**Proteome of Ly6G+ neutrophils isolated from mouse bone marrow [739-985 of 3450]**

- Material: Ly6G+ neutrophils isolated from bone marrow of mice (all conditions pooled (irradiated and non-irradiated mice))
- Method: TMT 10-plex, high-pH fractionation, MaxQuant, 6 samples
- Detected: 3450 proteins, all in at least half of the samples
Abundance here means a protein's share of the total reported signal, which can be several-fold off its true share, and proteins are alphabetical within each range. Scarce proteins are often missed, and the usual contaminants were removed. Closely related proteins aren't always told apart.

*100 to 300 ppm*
Abce1 (ATP-binding cassette sub-family E member 1); Acadl (Long-chain specific acyl-CoA dehydrogenase, mitochondrial); Acap2 (Arf-GAP with coiled-coil, ANK repeat and PH domain-containing protein 2); Acot7 (Cytosolic acyl coenzyme A thioester hydrolase); Acp1 (Low molecular weight phosphotyrosine protein phosphatase); Actr1a (Alpha-centractin); Adh5 (Alcohol dehydrogenase class-3); Adss2 (Adenylosuccinate synthetase isozyme 2); Agps (Alkyldihydroxyacetonephosphate synthase, peroxisomal); Ahsa1 (Activator of 90 kDa heat shock protein ATPase homolog 1); Aldh16a1 (Aldehyde dehydrogenase family 16 member A1); Aldh3b1 (Aldehyde dehydrogenase family 3 member B1); Alox15 (Polyunsaturated fatty acid lipoxygenase ALOX15); Ampd3 (AMP deaminase 3); Ankrd44 (Serine/threonine-protein phosphatase 6 regulatory ankyrin repeat subunit B); Anp32b (Acidic leucine-rich nuclear phosphoprotein 32 family member B); Ap2a2 (AP-2 complex subunit alpha-2); Ap3b1 (AP-3 complex subunit beta-1); Ap3d1 (AP-3 complex subunit delta-1); Apmap (Adipocyte plasma membrane-associated protein); Aprt (Adenine phosphoribosyltransferase); Arl8b (ADP-ribosylation factor-like protein 8B); Atl3 (Atlastin-3).
Atp1b3 (Sodium/potassium-transporting ATPase subunit beta-3); Atp2a2 (Sarcoplasmic/endoplasmic reticulum calcium ATPase 2); Atp5pb (ATP synthase peripheral stalk subunit b, mitochondrial); Atp5po (ATP synthase peripheral stalk subunit OSCP, mitochondrial); Atp6v0d1 (V-type proton ATPase subunit d 1); Atp6v1h (V-type proton ATPase subunit H); Atxn10 (Ataxin-10); Bclaf1 (Bcl-2-associated transcription factor 1); Calu (Calumenin); Caprin1 (Caprin-1); Casp3 (Caspase-3); Cd44 (CD44 antigen); Cebpe (CCAAT/enhancer-binding protein epsilon); Celf2 (CUGBP Elav-like family member 2); Clint1 (Clathrin interactor 1); Coro1b (Coronin-1B); Cox5a (Cytochrome c oxidase subunit 5A, mitochondrial); Cpne2 (Copine-2); Csk (Tyrosine-protein kinase CSK); Csrp1 (Cysteine and glycine-rich protein 1); Ctbp1 (C-terminal-binding protein 1); Ctcf (Transcriptional repressor CTCF); Ctsz (Cathepsin Z).
Dcps (m7GpppX diphosphatase); Dctn1 (Dynactin subunit 1); Dhfr (Dihydrofolate reductase); Dnajc9 (DnaJ homolog subfamily C member 9); Dpy30 (Protein dpy-30 homolog); Edf1 (Endothelial differentiation-related factor 1); Eif2b2 (Translation initiation factor eIF2B subunit beta); Eif2s2 (Eukaryotic translation initiation factor 2 subunit 2); Eif3e (Eukaryotic translation initiation factor 3 subunit E); Eif3g (Eukaryotic translation initiation factor 3 subunit G); Eif3i (Eukaryotic translation initiation factor 3 subunit I); Eif3k (Eukaryotic translation initiation factor 3 subunit K); Eif4a3 (Eukaryotic initiation factor 4A-III); Eif4g1 (Eukaryotic translation initiation factor 4 gamma 1); Elavl1 (ELAV-like protein 1); Eps15 (Epidermal growth factor receptor substrate 15); Erh (Enhancer of rudimentary homolog); Erp44 (Endoplasmic reticulum resident protein 44); Esd (S-formylglutathione hydrolase); F13a1 (Coagulation factor XIII A chain); F5 (Coagulation factor V); Fbl (rRNA 2'-O-methyltransferase fibrillarin); Fdps (Farnesyl pyrophosphate synthase).
Fen1 (Flap endonuclease 1); Fh (Fumarate hydratase, mitochondrial); Fkbp15 (FK506-binding protein 15); Fkbp5 (Peptidyl-prolyl cis-trans isomerase FKBP5); Flnb (Filamin-B); Gars1 (Glycine--tRNA ligase); Gatd3 (Glutamine amidotransferase-like class 1 domain-containing protein 3, mitochondrial); Gdi1 (Rab GDP dissociation inhibitor alpha); Glipr2 (Golgi-associated plant pathogenesis-related protein 1); Glrx (Glutaredoxin-1); Gltp (Glycolipid transfer protein); Golim4 (Golgi integral membrane protein 4); H1-2 (Histone H1.2); Hars1 (Histidine--tRNA ligase, cytoplasmic); Hcfc1 (Host cell factor 1); Hip1r (Huntingtin-interacting protein 1-related protein); Hmgb3 (High mobility group protein B3); Hmox2 (Heme oxygenase 2); Hnrnpll (Heterogeneous nuclear ribonucleoprotein L-like); Hspa4l (Heat shock 70 kDa protein 4L); Iars1 (Isoleucine--tRNA ligase, cytoplasmic); Idh2 (Isocitrate dehydrogenase [NADP], mitochondrial); Ifi47 (GTP-binding protein).
Iqgap2 (Ras GTPase-activating-like protein IQGAP2); Ist1 (IST1 homolog); Itgal (Integrin alpha-L); Itgb3 (Integrin beta-3); Kctd12 (BTB/POZ domain-containing protein KCTD12); Khdrbs1 (KH domain-containing, RNA-binding, signal transduction-associated protein 1); Kiaa0513 (Uncharacterized protein KIAA0513); Lars1 (Leucine--tRNA ligase, cytoplasmic); Lbp (Lipopolysaccharide-binding protein); Lrch4 (Leucine-rich repeat and calponin homology domain-containing protein 4); Lrg1 (Leucine-rich HEV glycoprotein); Ltb4r (Leukotriene B4 receptor 1); Lyn (Tyrosine-protein kinase Lyn); Magoh/Magohb (Protein mago nashi homolog); Man2a1 (Alpha-mannosidase 2); Map4 (Microtubule-associated protein 4); Mbnl1 (Muscleblind-like protein 1); Mcemp1 (Mast cell-expressed membrane protein 1); Me2 (NAD-dependent malic enzyme, mitochondrial); Metap2 (Methionine aminopeptidase 2); Mical1 ([F-actin]-monooxygenase MICAL1); Mtco2 (Cytochrome c oxidase subunit 2); Naca (Nascent polypeptide-associated complex subunit alpha).
Naga (Alpha-N-acetylgalactosaminidase); Nap1l4 (Nucleosome assembly protein 1-like 4); Nbeal2 (Neurobeachin-like protein 2); Ncapd2 (Condensin complex subunit 1); Ncaph (Condensin complex subunit 2); Neb (Nebulin); Nmral1 (NmrA-like family domain-containing protein 1); Nmt1 (Glycylpeptide N-tetradecanoyltransferase 1); Nnt (NAD(P) transhydrogenase, mitochondrial); Nomo1 (BOS complex subunit NOMO1); Npc2 (NPC intracellular cholesterol transporter 2); Nsf (Vesicle-fusing ATPase); Nsfl1c (NSFL1 cofactor p47); Nup93 (Nuclear pore complex protein Nup93); Ogdh (2-oxoglutarate dehydrogenase complex component E1); Ola1 (Obg-like ATPase 1); Pafah1b1 (Platelet-activating factor acetylhydrolase IB subunit beta); Pcbp2 (Poly(RC) binding protein 2); Pdha1 (Pyruvate dehydrogenase E1 component subunit alpha, somatic form, mitochondrial); Pdhb (Pyruvate dehydrogenase E1 component subunit beta, mitochondrial); Pfdn1 (Prefoldin subunit 1); Phf5a (PHD finger-like domain-containing protein 5A); Plaa (Phospholipase A-2-activating protein).
Pnn (Pinin); Polr2b (DNA-directed RNA polymerase II subunit RPB2); Ppm1g (Protein phosphatase 1G); Ppp1cb (Serine/threonine-protein phosphatase PP1-beta catalytic subunit); Ppp2r2a (Serine/threonine-protein phosphatase 2A 55 kDa regulatory subunit B alpha isoform); Ppp3ca (Protein phosphatase 3 catalytic subunit alpha); Ppp6c (Serine/threonine-protein phosphatase 6 catalytic subunit); Prdx2 (Peroxiredoxin-2); Prkar1a (cAMP-dependent protein kinase type I-alpha regulatory subunit); Prmt1 (Protein arginine N-methyltransferase 1); Prrc2c (Protein PRRC2C); Psma5 (Proteasome subunit alpha type-5); Psmb1 (Proteasome subunit beta type-1); Psmc1 (26S proteasome regulatory subunit 4); Ptges3 (Prostaglandin E synthase 3); Ptpa (Serine/threonine-protein phosphatase 2A activator); Pycard (Apoptosis-associated speck-like protein containing a CARD); Qars1 (Glutamine--tRNA ligase); Qsox1 (Sulfhydryl oxidase 1); Rab1b (Ras-related protein Rab-1B); Rab32 (Ras-related protein Rab-32); Rab35 (Ras-related protein Rab-35); Rad23b (UV excision repair protein RAD23 homolog B).
Rae1 (mRNA export factor); Rbbp4 (Histone-binding protein RBBP4); Rbm14 (RNA-binding protein 14); Rbm25 (RNA-binding protein 25); Rbm3 (RNA-binding protein 3); Rpl14 (Large ribosomal subunit protein eL14); Rpl19 (Large ribosomal subunit protein eL19); Rpl23 (Large ribosomal subunit protein uL14); Rpl26 (Large ribosomal subunit protein uL24); Rpl27 (Large ribosomal subunit protein eL27); Rpl29 (Large ribosomal subunit protein eL29); Rpl34 (Large ribosomal subunit protein eL34); Rpl35a (Large ribosomal subunit protein eL33); Rpl37 (Large ribosomal subunit protein eL37); Rpl4 (Large ribosomal subunit protein uL4); Rpl7a (Large ribosomal subunit protein eL8); Rps14 (Small ribosomal subunit protein uS11); Rps27a (Ubiquitin-ribosomal protein eS31 fusion protein); Rps28 (Small ribosomal subunit protein eS28); Rrm1 (Ribonucleoside-diphosphate reductase large subunit); Ruvbl1 (RuvB-like 1); Ruvbl2 (RuvB-like 2); Sae1 (SUMO-activating enzyme subunit 1).
Samd9l (Sterile alpha motif domain-containing protein 9-like); Sap18 (Histone deacetylase complex subunit SAP18); Sec31a (Protein transport protein Sec31A); Serbp1 (SERPINE1 mRNA-binding protein 1); Serpinb6 (Serpin B6); Sf3b2 (Splicing factor 3B subunit 2); Sh3bgrl (Adapter Sh3bgrl); Shmt2 (Serine hydroxymethyltransferase, mitochondrial); Slc25a11 (Mitochondrial 2-oxoglutarate/malate carrier protein); Slc25a24 (Mitochondrial adenyl nucleotide antiporter SLC25A24); Slc2a3 (Solute carrier family 2, facilitated glucose transporter member 3); Smarca4 (SWI/SNF-related matrix-associated actin-dependent regulator of chromatin subfamily A member 4); Smchd1 (Structural maintenance of chromosomes flexible hinge domain-containing protein 1); Smu1 (WD40 repeat-containing protein SMU1); Snrnp70 (U1 small nuclear ribonucleoprotein 70 kDa); Snrpa (U1 small nuclear ribonucleoprotein A); Snrpb/Snrpn (Small nuclear ribonucleoprotein-associated protein B); Snrpd2 (Small nuclear ribonucleoprotein Sm D2); Snrpd3 (Small nuclear ribonucleoprotein Sm D3); Snx2 (Sorting nexin-2); Snx6 (Sorting nexin-6); Sp100 (Nuclear autoantigen Sp-100); Spcs2 (Signal peptidase complex subunit 2).
Specc1 (Cytospin-B); Srp72 (Signal recognition particle subunit SRP72); Srsf3 (Serine/arginine-rich splicing factor 3); Ssr3 (Translocon-associated protein subunit gamma); Stat6 (Signal transducer and transcription activator 6); Stk38 (Serine/threonine-protein kinase 38); Stt3a (Dolichyl-diphosphooligosaccharide--protein glycosyltransferase subunit STT3A); Sugt1 (Protein SGT1 homolog); Supt16h (FACT complex subunit SPT16); Tcea1 (Transcription elongation factor A protein 1); Tcn2 (Transcobalamin-2); Tecr (Very-long-chain enoyl-CoA reductase); Tes (Testin); Tma7 (Translation machinery-associated protein 7); Tmx4 (Thioredoxin-related transmembrane protein 4); Tnfaip8 (Tumor necrosis factor alpha-induced protein 8); Tnpo1 (Transportin-1); Tomm70 (Mitochondrial import receptor subunit TOM70); Tpd52l2 (Tumor protein D54); Tpm4 (Tropomyosin alpha-4 chain); Tra2b (Transformer-2 protein homolog beta); Ttn (Titin); Tufm (Elongation factor Tu, mitochondrial).
Umps (Uridine 5'-monophosphate synthase); Upf1 (Regulator of nonsense transcripts 1); Uso1 (General vesicular transport factor p115); Usp14 (Ubiquitin carboxyl-terminal hydrolase 14); Usp15 (Ubiquitin carboxyl-terminal hydrolase 15); Usp9x (Ubiquitin carboxyl-terminal hydrolase 9X); Utrn (Utrophin); Vamp8 (Vesicle-associated membrane protein 8); Vdac3 (Non-selective voltage-gated ion channel VDAC3); Vps26b (Vacuolar protein sorting-associated protein 26B); Vps29 (Vacuolar protein sorting-associated protein 29); Vps4b (Vacuolar protein sorting-associated protein 4B); Wasf2 (Actin-binding protein WASF2); Wnk1 (Serine/threonine-protein kinase WNK1); Xpnpep1 (Xaa-Pro aminopeptidase 1); Ykt6 (Synaptobrevin homolog YKT6); Yy1/Yy2 (Transcriptional repressor protein YY1).